Title: CHLRE_12g492650v5 (FAS1 domain-containing protein), Chlamydomonas reinhardtii

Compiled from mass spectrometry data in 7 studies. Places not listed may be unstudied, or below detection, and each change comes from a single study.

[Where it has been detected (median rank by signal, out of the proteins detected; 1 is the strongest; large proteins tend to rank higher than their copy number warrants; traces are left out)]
- cultured cells | #1500 of 3400 (5 studies, 680 to 3000)

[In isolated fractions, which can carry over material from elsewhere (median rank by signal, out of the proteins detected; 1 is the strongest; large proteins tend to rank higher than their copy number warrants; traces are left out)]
- cilia | #45 of 1100 (1 study)
- thylakoids, BN-PAGE gel region | #110 of 820 (1 study)

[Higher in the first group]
- stt7 knockout vs wild type — Chlamydomonas reinhardtii cells — quantified only in stt7 knockout (n=4)